**Solute carrier family 38 member 10 (Slc38a10), Rattus norvegicus [E9PT23]**

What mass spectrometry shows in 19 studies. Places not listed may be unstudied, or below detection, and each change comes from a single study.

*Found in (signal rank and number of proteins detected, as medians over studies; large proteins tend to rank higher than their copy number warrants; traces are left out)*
  submandibular gland — #550 of 4700 (1 study)
  R28 cells — #760 of 4200 (1 study)
  INS-1 832/13 cells — #1500 of 3200 (1 study)
  bone marrow mesenchymal stromal cells — #2500 of 7300 (1 study)
  INS-1E cells — #3500 of 10000 (1 study)
  prostate — #2300 of 3900 (1 study)
  neurointermediate lobe of pituitary — #3400 of 7400 (2 studies, 2700 to 4000)
  glomerulus — #3300 of 6200 (1 study)
  kidney tubules — #3400 of 5900 (1 study)
  heart — #3800 of 6700 (1 study)
  spinal cord — #4000 of 7100 (1 study)
  NR8383 cells — #3700 of 6000 (1 study)
  INS-1 cells — #3400 of 5000 (1 study)
  cultured neuronal cells — #4400 of 6300 (1 study)
  heart primordium — #5000 of 7200 (1 study)

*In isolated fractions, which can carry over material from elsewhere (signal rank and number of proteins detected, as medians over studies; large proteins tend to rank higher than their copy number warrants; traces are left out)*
  L6 myoblasts, membranes — #64 of 6200 (1 study)
  INS-1E cells, membranes — #1400 of 9300 (1 study)

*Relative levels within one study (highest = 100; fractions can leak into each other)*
  fractions of INS-1E cells: membranes 100, nucleus 45, whole 30, cytoplasm 2

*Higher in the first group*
  neonatal rat ventricular myocytes in culture | Tbx18 transduction vs GFP transduction | 1.3-fold (n=5)

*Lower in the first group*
  membrane-enriched fraction of rat L6 myoblast cell line differentiated into myotubes | 3 days of differentiation vs undifferentiated myoblasts | 2.1-fold (n=3)
  membrane-enriched fraction of rat L6 myoblast cell line differentiated into myotubes | 7-day myotubes vs undifferentiated myoblasts | 4.1-fold (n=3)

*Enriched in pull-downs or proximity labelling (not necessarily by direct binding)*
  anti-HA pull-downs from rat INS-1E cells | Tent5a wild-type pull-down vs uninduced control pull-down | quantified only in Tent5a WT (n=4)

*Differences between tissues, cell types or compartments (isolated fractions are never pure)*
  femoral bone tissue of rats | defect callus with scaffold vs contralateral bone, diabetic rats, 21 days | 2.3-fold higher (n=4)
  Rattus norvegicus INS-1E cells | cytoplasm vs total lysate | 19-fold lower (n=3)
  Rattus norvegicus INS-1E cells | membrane fraction vs total lysate | 2.6-fold higher (n=3)